Title: Acbp6 – Acyl-CoA binding protein 6, isoform A, Drosophila melanogaster [Q9VS21]

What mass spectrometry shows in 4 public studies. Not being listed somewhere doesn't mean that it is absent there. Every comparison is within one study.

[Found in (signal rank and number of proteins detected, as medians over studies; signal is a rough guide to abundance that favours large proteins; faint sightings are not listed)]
midgut; #77 of 2400 (1 study)
prepupa; #180 of 6900 (1 study)
larva; #150 of 5100 (2 studies, 2 to 310)

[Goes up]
whole third instar Drosophila melanogaster larvae; POLγ exonuclease-deficient mtDNA mutator vs tamas wild-type control: 2.2× (n=4)
whole third instar Drosophila melanogaster larvae; heterozygous dilp1 mutation vs mtDNA mutator alone: 2.1× (n=4)

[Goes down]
dissected guts of adult female Drosophila melanogaster; P. entomophila infection (16 h) vs uninfected: 2.1× (n=5)